## Saccharomyces cerevisiae SHO1, High osmolarity signaling protein SHO1

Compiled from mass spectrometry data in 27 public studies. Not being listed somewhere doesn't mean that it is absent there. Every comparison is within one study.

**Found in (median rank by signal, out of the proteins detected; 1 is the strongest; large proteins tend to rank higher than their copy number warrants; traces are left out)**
cultured cells	rank 2300 of 3800 (19 studies, middle half 2100 to 2500)

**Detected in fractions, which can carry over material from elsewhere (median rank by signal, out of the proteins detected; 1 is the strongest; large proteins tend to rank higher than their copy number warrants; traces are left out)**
cultured cells, vacuolar membrane	rank 740 of 2600 (1 study)
cultured cells, 12,000 g pellet	rank 1100 of 3600 (1 study)

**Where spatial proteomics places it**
plasma membrane	yeast cells

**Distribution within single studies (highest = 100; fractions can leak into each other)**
fractions of cultured cells: ER membranes, Rtn1 immunoisolation 100, carbonate-washed membranes 66, crude membranes 29, whole 13
fractions of cultured cells: 12,000 g pellet 100, 24,000 g pellet 87, 1,000 g pellet 79, 6,000 g pellet 75, down to cytosol 9

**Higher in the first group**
tunicamycin (4 h) vs untreated [wild-type Saccharomyces cerevisiae cells grown in SCD medium]: 1.6-fold (n=4)
oleate vs glucose as carbon source [whole cells of Saccharomyces cerevisiae strain BY4741]: 2.2-fold (n=4)

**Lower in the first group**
desiccated and rehydrated soluble fraction vs total lysate [clarified lysate of Saccharomyces cerevisiae BY4742 cells from log-phase culture]: 1.6-fold (n=3)
ethanol vs glucose as carbon source, wild type [Saccharomyces cerevisiae cells]: 2.3-fold (n=4)

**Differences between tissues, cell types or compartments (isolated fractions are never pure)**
Elo3-isolated ER membranes vs whole cell lysate [Saccharomyces cerevisiae cells expressing Elo3 bait grown in SCD complete medium]: 12-fold higher (n=3)
Rtn1-isolated ER membranes vs whole cell lysate [Saccharomyces cerevisiae cells expressing Rtn1 bait grown in SCD complete medium]: 12-fold higher (n=3)

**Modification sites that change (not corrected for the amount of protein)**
S171 phosphorylation (P40073): nitrogen starvation vs exponential growth, wild type [Saccharomyces cerevisiae wild-type cells grown in synthetic dextrose complete medium]: 1.6-fold lower (n=6)
T184 phosphorylation (P40073): 8 days of starvation vs exponential growth, both untreated [Saccharomyces cerevisiae cells grown in SD medium]: quantified only in exponential untreated (n=3)
T184 phosphorylation (P40073): heat shock vs exponential growth, both untreated [Saccharomyces cerevisiae cells grown in SD medium]: quantified only in exponential untreated (n=3)
T184 phosphorylation (P40073): starvation vs exponential growth [Saccharomyces cerevisiae BY4741 cells]: 14-fold lower (n=2)